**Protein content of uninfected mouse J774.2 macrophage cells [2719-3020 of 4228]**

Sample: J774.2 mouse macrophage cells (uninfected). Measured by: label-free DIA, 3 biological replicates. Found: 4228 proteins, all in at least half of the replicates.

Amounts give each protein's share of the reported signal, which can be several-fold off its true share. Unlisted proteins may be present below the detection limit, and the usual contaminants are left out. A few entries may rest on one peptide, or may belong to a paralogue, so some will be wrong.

| gene | name | abundance (ppm) |
| --- | --- | --- |
| Naa40 | N-alpha-acetyltransferase 40 | 32 |
| Arhgef10l | Rho guanine nucleotide exchange factor 10-like protein | 32 |
| Cdk11b | Cyclin-dependent kinase 11B | 32 |
| Dcaf13 | DDB1- and CUL4-associated factor 13 | 32 |
| Rbm26 | RNA-binding protein 26 | 32 |
| Armc6 | Armadillo repeat-containing protein 6 | 32 |
| Eif4g3 | Eukaryotic translation initiation factor 4 gamma 3 | 32 |
| Sbds | Ribosome maturation protein SBDS | 32 |
| Fcho2 | F-BAR domain only protein 2 | 32 |
| Iscu | Iron-sulfur cluster assembly enzyme ISCU | 32 |
| Ube2b | Ubiquitin-conjugating enzyme E2 B | 32 |
| Sap30bp | SAP30-binding protein | 32 |
| Ppme1 | Protein phosphatase methylesterase 1 | 32 |
| Arln | Sarcoplasmic/endoplasmic reticulum calcium ATPase regulator ARLN | 32 |
| Eif4a2 | Eukaryotic initiation factor 4A-II | 32 |
| Rnf40 | E3 ubiquitin-protein ligase BRE1B | 32 |
| Sec16a | Protein transport protein Sec16A | 32 |
| Trmt1l | tRNA (guanine(27)-N(2))-dimethyltransferase | 32 |
| Bcl2l1 | Bcl-2-like protein 1 | 32 |
| Urod | Uroporphyrinogen decarboxylase | 31 |
| Mrpl37 | Large ribosomal subunit protein mL37 | 31 |
| Lig3 | DNA ligase 3 | 31 |
| Sap30 | Histone deacetylase complex subunit SAP30 | 31 |
| Trip12 | E3 ubiquitin-protein ligase TRIP12 | 31 |
| Camk1d | Calcium/calmodulin-dependent protein kinase type 1D | 31 |
| Rtf2 | Replication termination factor 2 | 31 |
| Dcaf7 | DDB1- and CUL4-associated factor 7 | 31 |
| Sord | Sorbitol dehydrogenase | 31 |
| Setd3 | Actin-histidine N-methyltransferase | 31 |
| Tbl3 | Transducin beta-like protein 3 | 31 |
| Ctdp1 | RNA polymerase II subunit A C-terminal domain phosphatase | 31 |
| Myo9b | Unconventional myosin-IXb | 31 |
| Rab11fip1 | Rab11 family-interacting protein 1 | 31 |
| Pbrm1 | Protein polybromo-1 | 31 |
| Bak1 | Bcl-2 homologous antagonist/killer | 31 |
| Arf2 | ADP-ribosylation factor 2 | 31 |
| Rprd1a | Regulation of nuclear pre-mRNA domain-containing protein 1A | 31 |
| Orc5 | Origin recognition complex subunit 5 | 31 |
| Ndufa2 | NADH dehydrogenase [ubiquinone] 1 alpha subcomplex subunit 2 | 31 |
| Tsr2 | Pre-rRNA-processing protein TSR2 homolog | 31 |
| Rab3gap1 | Rab3 GTPase-activating protein catalytic subunit | 31 |
| Clasp2 | CLIP-associating protein 2 | 31 |
| Rabggta | Geranylgeranyl transferase type-2 subunit alpha | 31 |
| Zwint | Outer kinetochore KNL1 complex subunit ZWINT | 31 |
| Pex14 | Peroxisomal membrane protein PEX14 | 31 |
| Lrch3 | DISP complex protein LRCH3 | 31 |
| Bckdk | Branched-chain alpha-ketoacid dehydrogenase kinase | 31 |
| Abcf3 | ATP-binding cassette sub-family F member 3 | 31 |
| Mms19 | MMS19 nucleotide excision repair protein homolog | 31 |
| Ndufa12 | NADH dehydrogenase [ubiquinone] 1 alpha subcomplex subunit 12 | 31 |
| Ndufaf2 | NADH dehydrogenase [ubiquinone] 1 alpha subcomplex assembly factor 2 | 31 |
| Kdm3b | Lysine-specific demethylase 3B | 31 |
| Tbl1x | F-box-like/WD repeat-containing protein TBL1X | 31 |
| Ncdn | Neurochondrin | 31 |
| Spryd7 | SPRY domain-containing protein 7 | 31 |
| Lsm14a | Protein LSM14 homolog A | 31 |
| Bst2 | Bone marrow stromal antigen 2 | 31 |
| Tsen34 | tRNA-splicing endonuclease subunit Sen34 | 31 |
| Git2 | ARF GTPase-activating protein GIT2 | 31 |
| Elovl5 | Very long chain fatty acid elongase 5 | 31 |
| Prl7c1 | Prolactin-7C1 | 31 |
| Pmf1 | Polyamine-modulated factor 1 | 31 |
| Ptpn12 | Tyrosine-protein phosphatase non-receptor type 12 | 31 |
| Wdhd1 | WD repeat and HMG-box DNA-binding protein 1 | 31 |
| Mrps31 | Small ribosomal subunit protein mS31 | 31 |
| Vps39 | Vam6/Vps39-like protein | 31 |
| Plbd2 | Putative phospholipase B-like 2 | 31 |
| Gsk3b | Glycogen synthase kinase-3 beta | 30 |
| Spats2 | Spermatogenesis-associated serine-rich protein 2 | 30 |
| Xrcc6 | X-ray repair cross-complementing protein 6 | 30 |
| Irf3 | Interferon regulatory factor 3 | 30 |
| Pdlim7 | PDZ and LIM domain protein 7 | 30 |
| Nup58 | Nucleoporin p58/p45 | 30 |
| Stx3 | Syntaxin-3 | 30 |
| Sirt2 | NAD-dependent protein deacetylase sirtuin-2 | 30 |
| Mrpl2 | Large ribosomal subunit protein uL2m | 30 |
| Sumf1 | Formylglycine-generating enzyme | 30 |
| Ormdl1/Ormdl2 | ORM1-like protein 1 | 30 |
| Bub1b | Mitotic checkpoint serine/threonine-protein kinase BUB1 beta | 30 |
| Zc3hc1 | Zinc finger C3HC-type protein 1 | 30 |
| Spryd4 | SPRY domain-containing protein 4 | 30 |
| Pcca | Propionyl-CoA carboxylase alpha chain, mitochondrial | 30 |
| Bckdha | 2-oxoisovalerate dehydrogenase subunit alpha, mitochondrial | 30 |
| Kif2a | Kinesin-like protein KIF2A | 30 |
| Atp2a3 | Sarcoplasmic/endoplasmic reticulum calcium ATPase 3 | 30 |
| Cfdp1 | Craniofacial development protein 1 | 30 |
| Elp2 | Elongator complex protein 2 | 30 |
| Atad2 | ATPase family AAA domain-containing protein 2 | 30 |
| Mrpl46 | Large ribosomal subunit protein mL46 | 30 |
| Zng1 | Zinc-regulated GTPase metalloprotein activator 1 | 30 |
| Daglb | Diacylglycerol lipase-beta | 30 |
| Abcb6 | ATP-binding cassette sub-family B member 6 | 30 |
| Trpv2 | Transient receptor potential cation channel subfamily V member 2 | 30 |
| Wapl | Wings apart-like protein homolog | 30 |
| Gmeb1 | Glucocorticoid modulatory element-binding protein 1 | 30 |
| Efl1 | Elongation factor-like GTPase 1 | 30 |
| Acbd5 | Acyl-CoA-binding domain-containing protein 5 | 30 |
| Nol12 | Nucleolar protein 12 | 30 |
| Iws1 | Protein IWS1 homolog | 30 |
| Vps11 | Vacuolar protein sorting-associated protein 11 homolog | 30 |
| Ctr9 | RNA polymerase-associated protein CTR9 homolog | 30 |
| Ndufa5 | NADH dehydrogenase [ubiquinone] 1 alpha subcomplex subunit 5 | 30 |
| Mlkl | Mixed lineage kinase domain-like protein | 30 |
| Nenf | Neudesin | 30 |
| Cfb | Complement factor B | 30 |
| Riok2 | Serine/threonine-protein kinase RIO2 | 30 |
| Bnip2/Atcay | BCL2/adenovirus E1B 19 kDa protein-interacting protein 2 | 30 |
| Fcgr2 | Low affinity immunoglobulin gamma Fc region receptor II | 30 |
| Sdhc | Succinate dehydrogenase cytochrome b560 subunit, mitochondrial | 30 |
| Trmt1 | tRNA (guanine(26)-N(2))-dimethyltransferase | 30 |
| Clec16a | Protein CLEC16A | 30 |
| Gmpr | GMP reductase 1 | 30 |
| Fis1 | Mitochondrial fission 1 protein | 30 |
| Rrp7a | Ribosomal RNA-processing protein 7 homolog A | 30 |
| Spc24 | Kinetochore protein Spc24 | 30 |
| Dnaja3 | DnaJ homolog subfamily A member 3, mitochondrial | 30 |
| Runx1 | Runt-related transcription factor 1 | 30 |
| Gba1 | Lysosomal acid glucosylceramidase | 30 |
| Nop9 | Nucleolar protein 9 | 30 |
| Wdr70 | WD repeat-containing protein 70 | 29 |
| Kri1 | Protein KRI1 homolog | 29 |
| Emc10 | ER membrane protein complex subunit 10 | 29 |
| Pip4k2c | Phosphatidylinositol 5-phosphate 4-kinase type-2 gamma | 29 |
| Adprs | ADP-ribosylhydrolase ARH3 | 29 |
| Washc5 | WASH complex subunit 5 | 29 |
| Gstz1 | Maleylacetoacetate isomerase | 29 |
| Cnot7 | CCR4-NOT transcription complex subunit 7 | 29 |
| Mt1 | Metallothionein-1 | 29 |
| Ndufaf4 | NADH dehydrogenase [ubiquinone] 1 alpha subcomplex assembly factor 4 | 29 |
| Mgst3 | Glutathione S-transferase 3, mitochondrial | 29 |
| Emc7 | Endoplasmic reticulum membrane protein complex subunit 7 | 29 |
| Mpdu1 | Mannose-P-dolichol utilization defect 1 protein | 29 |
| Kti12 | Protein KTI12 homolog | 29 |
| Rp2 | Protein XRP2 | 29 |
| Mrpl47 | Large ribosomal subunit protein uL29m | 29 |
| Dctn6 | Dynactin subunit 6 | 29 |
| Q3UE31 | Uncharacterized protein KIAA0930 homolog | 29 |
| Nit1 | Deaminated glutathione amidase | 29 |
| Kif15 | Kinesin-like protein KIF15 | 29 |
| Stx8 | Syntaxin-8 | 29 |
| Pxn | Paxillin | 29 |
| Adnp | Activity-dependent neuroprotector homeobox protein | 29 |
| Mrps5 | Small ribosomal subunit protein uS5m | 29 |
| Grsf1 | G-rich sequence factor 1 | 29 |
| Commd7 | COMM domain-containing protein 7 | 29 |
| Slc2a6 | Solute carrier family 2, facilitated glucose transporter member 6 | 29 |
| Trappc11 | Trafficking protein particle complex subunit 11 | 29 |
| Mpc2 | Mitochondrial pyruvate carrier 2 | 29 |
| Eml4 | Echinoderm microtubule-associated protein-like 4 | 29 |
| Cdk2ap1 | Cyclin-dependent kinase 2-associated protein 1 | 29 |
| Cd36 | Platelet glycoprotein 4 | 29 |
| Ciao2b | Cytosolic iron-sulfur assembly component 2B | 29 |
| Stam2 | Signal transducing adapter molecule 2 | 29 |
| Strn4 | Striatin-4 | 29 |
| Clcc1 | Chloride channel CLIC-like protein 1 | 29 |
| Gnl1 | Guanine nucleotide-binding protein-like 1 | 29 |
| Tbl2 | Transducin beta-like protein 2 | 29 |
| Rab4b | Ras-related protein Rab-4B | 29 |
| Adh7 | All-trans-retinol dehydrogenase [NAD(+)] ADH7 | 29 |
| Paip1 | Polyadenylate-binding protein-interacting protein 1 | 29 |
| Yy1 | Transcriptional repressor protein YY1 | 28 |
| Hint2 | Adenosine 5'-monophosphoramidase HINT2 | 28 |
| Mkln1 | Muskelin | 28 |
| Tap1 | Antigen peptide transporter 1 | 28 |
| Prp4k | Serine/threonine-protein kinase PRP4 homolog | 28 |
| Itga6 | Integrin alpha-6 | 28 |
| Znfx1 | NFX1-type zinc finger-containing protein 1 | 28 |
| Rab5a | Ras-related protein Rab-5A | 28 |
| Map2k2 | Dual specificity mitogen-activated protein kinase kinase 2 | 28 |
| H2bc14/H2bc9/H2bc18/… | Histone H2B type 1-M | 28 |
| Washc2 | WASH complex subunit 2 | 28 |
| Cmc1 | COX assembly mitochondrial protein homolog | 28 |
| Dr1 | Protein Dr1 | 28 |
| Timm23 | Mitochondrial import inner membrane translocase subunit Tim23 | 28 |
| Vamp2 | Vesicle-associated membrane protein 2 | 28 |
| Hmox1 | Heme oxygenase 1 | 28 |
| Dus3l | tRNA-dihydrouridine(47) synthase [NAD(P)(+)]-like | 28 |
| Mrpl15 | Large ribosomal subunit protein uL15m | 28 |
| Vav3 | Guanine nucleotide exchange factor VAV3 | 28 |
| Fkbp15 | FK506-binding protein 15 | 28 |
| Ube2o | (E3-independent) E2 ubiquitin-conjugating enzyme UBE2O | 28 |
| Ash2l | Set1/Ash2 histone methyltransferase complex subunit ASH2 | 28 |
| Tkfc | Triokinase/FMN cyclase | 28 |
| Casp9 | Caspase-9 | 28 |
| Shcbp1 | SHC SH2 domain-binding protein 1 | 28 |
| Tnip1 | TNFAIP3-interacting protein 1 | 28 |
| Vps33a | Vacuolar protein sorting-associated protein 33A | 28 |
| Exosc3 | Exosome complex component RRP40 | 28 |
| Milr1 | Allergin-1 | 28 |
| Slc38a1 | Sodium-coupled neutral amino acid symporter 1 | 28 |
| Preb | Guanine nucleotide-exchange factor SEC12 | 28 |
| Creld1 | Protein disulfide isomerase Creld1 | 28 |
| Kif21b | Kinesin-like protein KIF21B | 28 |
| Irak4 | Interleukin-1 receptor-associated kinase 4 | 28 |
| Ppp2r1b | Serine/threonine-protein phosphatase 2A 65 kDa regulatory subunit A beta isoform | 28 |
| Mrps17 | Small ribosomal subunit protein uS17m | 28 |
| Srek1 | Splicing regulatory glutamine/lysine-rich protein 1 | 28 |
| Mrpl11 | Large ribosomal subunit protein uL11m | 28 |
| Elac2 | Zinc phosphodiesterase ELAC protein 2 | 28 |
| Rida | 2-iminobutanoate/2-iminopropanoate deaminase | 28 |
| Usf2 | Upstream stimulatory factor 2 | 28 |
| Akr1e2 | 1,5-anhydro-D-fructose reductase | 28 |
| Specc1 | Cytospin-B | 28 |
| Atxn2 | Ataxin-2 | 28 |
| Atg4b | Cysteine protease ATG4B | 28 |
| Tuba3a | Tubulin alpha-3 chain | 28 |
| P2rx7 | P2X purinoceptor 7 | 28 |
| Snap29 | Synaptosomal-associated protein 29 | 28 |
| Ndufs8 | NADH dehydrogenase [ubiquinone] iron-sulfur protein 8, mitochondrial | 28 |
| Morc3 | MORC family CW-type zinc finger protein 3 | 27 |
| Uqcr10 | Cytochrome b-c1 complex subunit 9 | 27 |
| Tpm1 | Tropomyosin alpha-1 chain | 27 |
| Spart | Spartin | 27 |
| Snf8 | Vacuolar-sorting protein SNF8 | 27 |
| Suz12 | Polycomb protein Suz12 | 27 |
| Vps41 | Vacuolar protein sorting-associated protein 41 homolog | 27 |
| Chd8 | Chromodomain-helicase-DNA-binding protein 8 | 27 |
| Tomm22 | Mitochondrial import receptor subunit TOM22 homolog | 27 |
| Unc45a | Protein unc-45 homolog A | 27 |
| Rrp1 | Ribosomal RNA processing protein 1 homolog A | 27 |
| Trim33 | E3 ubiquitin-protein ligase TRIM33 | 27 |
| Rbm22 | Pre-mRNA-splicing factor RBM22 | 27 |
| Piezo2 | Piezo-type mechanosensitive ion channel component 2 | 27 |
| Rpe | Ribulose-phosphate 3-epimerase | 27 |
| Snx7 | Sorting nexin-7 | 27 |
| Ints14 | Integrator complex subunit 14 | 27 |
| Snx17 | Sorting nexin-17 | 27 |
| Psmg4 | Proteasome assembly chaperone 4 | 27 |
| Hook3 | Protein Hook homolog 3 | 27 |
| Eif2b2 | Translation initiation factor eIF2B subunit beta | 27 |
| Golga3 | Golgin subfamily A member 3 | 27 |
| Irf2bpl | Probable E3 ubiquitin-protein ligase IRF2BPL | 27 |
| Def6 | Differentially expressed in FDCP 6 | 27 |
| Stambp | STAM-binding protein | 27 |
| Map2k3 | Dual specificity mitogen-activated protein kinase kinase 3 | 27 |
| Yif1b | Protein YIF1B | 27 |
| Stx4 | Syntaxin-4 | 27 |
| Cux1 | Homeobox protein cut-like 1 | 27 |
| Acap2 | Arf-GAP with coiled-coil, ANK repeat and PH domain-containing protein 2 | 27 |
| Adss1 | Adenylosuccinate synthetase isozyme 1 | 27 |
| Sec23a | Protein transport protein Sec23A | 27 |
| Diablo | Diablo IAP-binding mitochondrial protein | 27 |
| Cfp | Properdin | 27 |
| Kgd4 | Alpha-ketoglutarate dehydrogenase component 4 | 27 |
| Utp15 | U3 small nucleolar RNA-associated protein 15 homolog | 27 |
| Mrpl53 | Large ribosomal subunit protein mL53 | 27 |
| Smpd4 | Sphingomyelin phosphodiesterase 4 | 27 |
| Akap10 | A-kinase anchor protein 10, mitochondrial | 27 |
| Cdc37l1 | Hsp90 co-chaperone Cdc37-like 1 | 27 |
| Nrbp1 | Nuclear receptor-binding protein | 27 |
| Prkra | Interferon-inducible double-stranded RNA-dependent protein kinase activator A | 27 |
| Tmx2 | Thioredoxin-related transmembrane protein 2 | 27 |
| Mob4 | MOB-like protein phocein | 27 |
| Parn | Poly(A)-specific ribonuclease PARN | 26 |
| Lsg1 | Large subunit GTPase 1 homolog | 26 |
| Snx4 | Sorting nexin-4 | 26 |
| Mrpl54 | Large ribosomal subunit protein mL54 | 26 |
| P4ha1 | Prolyl 4-hydroxylase subunit alpha-1 | 26 |
| Pigk | GPI-anchor transamidase | 26 |
| Tma16 | Translation machinery-associated protein 16 | 26 |
| Rap2c | Ras-related protein Rap-2c | 26 |
| Ccdc25 | Coiled-coil domain-containing protein 25 | 26 |
| Golph3 | Golgi phosphoprotein 3 | 26 |
| Stk38l | Serine/threonine-protein kinase 38-like | 26 |
| Parp9 | Protein mono-ADP-ribosyltransferase PARP9 | 26 |
| Max | Protein max | 26 |
| Ube2f | NEDD8-conjugating enzyme UBE2F | 26 |
| Acp2 | Lysosomal acid phosphatase | 26 |
| Ctps2 | CTP synthase 2 | 26 |
| Mrpl48 | Large ribosomal subunit protein mL48 | 26 |
| Mov10 | Putative helicase MOV-10 | 26 |
| Lst1 | Leukocyte-specific transcript 1 protein | 26 |
| Mrpl19 | Large ribosomal subunit protein bL19m | 26 |
| Gla | Alpha-galactosidase A | 26 |
| Sun2 | SUN domain-containing protein 2 | 26 |
| Fth1 | Ferritin heavy chain | 26 |
| Prrc1 | Protein PRRC1 | 26 |
| Smarcad1 | SWI/SNF-related matrix-associated actin-dependent regulator of chromatin subfamily A containing DEAD/H box 1 | 26 |
| Rbm15 | RNA-binding protein 15 | 26 |
| Utp6 | U3 small nucleolar RNA-associated protein 6 homolog | 26 |
| Hspa4l | Heat shock 70 kDa protein 4L | 26 |
| Ccdc51 | Mitochondrial potassium channel | 26 |
| Stx6 | Syntaxin-6 | 26 |
| Nup210 | Nuclear pore membrane glycoprotein 210 | 26 |
| Otud4 | OTU domain-containing protein 4 | 26 |
| Ndufa3 | NADH dehydrogenase [ubiquinone] 1 alpha subcomplex subunit 3 | 25 |
| Pex11b | Peroxisomal membrane protein 11B | 25 |
| Tram1 | Translocating chain-associated membrane protein 1 | 25 |
| Ntpcr | Cancer-related nucleoside-triphosphatase homolog | 25 |
| Abcd3 | ATP-binding cassette sub-family D member 3 | 25 |
| Trappc6b | Trafficking protein particle complex subunit 6B | 25 |
| Tmem165 | Putative divalent cation/proton antiporter TMEM165 | 25 |
| Ltn1 | E3 ubiquitin-protein ligase listerin | 25 |
| Swi5 | DNA repair protein SWI5 homolog | 25 |
| Rnaseh2b | Ribonuclease H2 subunit B | 25 |
| Lmf2 | Lipase maturation factor 2 | 25 |
| Smarcb1 | SWI/SNF-related matrix-associated actin-dependent regulator of chromatin subfamily B member 1 | 25 |
| Mfap1a/Mfap1b | Microfibrillar-associated protein 1A | 25 |
| Brd2 | Bromodomain-containing protein 2 | 25 |
| Stx5 | Syntaxin-5 | 25 |
| Dnajc19 | Mitochondrial import inner membrane translocase subunit TIM14 | 25 |
| Dnttip1 | Deoxynucleotidyltransferase terminal-interacting protein 1 | 25 |